**Macaca mulatta PDZ and LIM domain 5 (PDLIM5) [A0A1D5R093]**

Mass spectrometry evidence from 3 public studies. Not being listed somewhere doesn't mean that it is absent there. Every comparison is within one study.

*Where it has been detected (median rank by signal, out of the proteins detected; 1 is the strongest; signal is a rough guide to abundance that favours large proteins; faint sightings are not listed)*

  skeletal muscle  no. 84 of 2000 (1 study)
  heart  no. 120 of 3300 (1 study)
  aortic arch  no. 250 of 4800 (1 study)
  femoral artery  no. 240 of 3500 (1 study)
  skin of back  no. 330 of 5300 (1 study)
  carotid artery  no. 400 of 4500 (1 study)
  femoral vein  no. 420 of 3300 (1 study)
  facial skin  no. 470 of 3400 (1 study)
  spleen  no. 650 of 6400 (1 study)
  lung  no. 730 of 6200 (1 study)
  stomach  no. 840 of 6600 (1 study)
  uterus  no. 720 of 4800 (1 study)
  adrenal gland  no. 880 of 7100 (1 study)
  kidney  no. 880 of 5900 (1 study)
  fallopian tube  no. 920 of 6400 (1 study)
  pancreas  no. 940 of 5300 (1 study)
  ileocecum  no. 1000 of 5300 (1 study)
  thyroid gland  no. 1000 of 5000 (1 study)
  cecum  no. 1200 of 6500 (1 study)
  liver  no. 1100 of 4900 (1 study)
  pituitary gland  no. 1500 of 7200 (1 study)
  ovary  no. 1300 of 4400 (1 study)
  duodenum  no. 1700 of 5900 (1 study)
  thymus  no. 2100 of 6800 (1 study)
  seminal plasma  no. 1100 of 1600 (1 study)
  hypothalamus  no. 2200 of 6100 (1 study)
  hippocampus  no. 2900 of 5800 (1 study)
  superior temporal gyrus  no. 3100 of 6000 (1 study)
  frontal pole  no. 3200 of 6000 (1 study)
  supramarginal gyrus  no. 3600 of 6200 (1 study)

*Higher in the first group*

  albumin-depleted amniotic fluid from pregnant rhesus macaques | gestation day 110 vs day 85 | 1.5x (n=7)
  albumin-depleted amniotic fluid from pregnant rhesus macaques | gestation day 135 vs day 85 | 1.6x (n=7)
  ovary of female rhesus macaques | elderly (23-27 years) vs juvenile (3 years) | 2.7x (n=4)